**Drosophila melanogaster RING-box protein 1A (Roc1a) [Q9W5E1]**

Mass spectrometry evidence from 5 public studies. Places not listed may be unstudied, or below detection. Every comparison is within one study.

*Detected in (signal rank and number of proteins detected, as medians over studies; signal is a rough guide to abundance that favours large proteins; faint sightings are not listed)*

  testis — #3600 of 5700 (1 study)

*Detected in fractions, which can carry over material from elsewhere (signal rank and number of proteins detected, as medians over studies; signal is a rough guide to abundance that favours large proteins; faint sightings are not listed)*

  embryo, nucleus — #670 of 3600 (1 study)

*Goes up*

  Drosophila S2R+ cells | Fl(2)d knockdown vs lacZ control knockdown | 2.4x (n=4)

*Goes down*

  dissected guts of adult male Drosophila melanogaster | P. entomophila infection (6 h) vs uninfected | 1.6x (n=5)
  dissected guts of adult male Drosophila melanogaster | P. entomophila infection (16 h) vs uninfected | 1.6x (n=5)

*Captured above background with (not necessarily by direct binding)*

  anti-GFP pull-downs from 0-2 hour old Drosophila melanogaster embryos | GFP-Muskelin pull-down vs non-transgenic control pull-down | quantified only in GFP-Muskelin (n=2)